FKBP12-interacting protein of 37 kDa (FIP37), Arabidopsis thaliana [Q9ZSZ8]

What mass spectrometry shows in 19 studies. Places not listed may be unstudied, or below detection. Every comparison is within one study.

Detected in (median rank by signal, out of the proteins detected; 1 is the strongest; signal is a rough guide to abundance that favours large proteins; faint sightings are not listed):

mature pollen | rank 1100 of 3700 (1 study)
shoot | rank 2200 of 6100 (2 studies, 990 to 3400)
whole plant | rank 2800 of 8500 (2 studies, 1700 to 3900)
cell suspension culture | rank 2200 of 4800 (1 study)
seedling | rank 2700 of 5600 (8 studies, middle half 2600 to 3500)
root | rank 3100 of 7100 (4 studies, 2200 to 5000)
leaf | rank 2500 of 4300 (1 study)
leaf epidermis | rank 2400 of 3700 (1 study)

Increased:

Cvi-0 vs Col-0, imbibed seeds, polysomal fraction [seeds of Arabidopsis thaliana accession Cvi-0 vs seeds of Arabidopsis thaliana accession Col-0]: 2.7-fold (n=3)

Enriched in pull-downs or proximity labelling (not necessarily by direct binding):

GBPL3-TurboID-3HA pull-down vs wild-type control pull-down [streptavidin pull-downs from biotin-treated 7-day-old Arabidopsis thaliana seedlings]: quantified only in GBPL3 bait (n=2)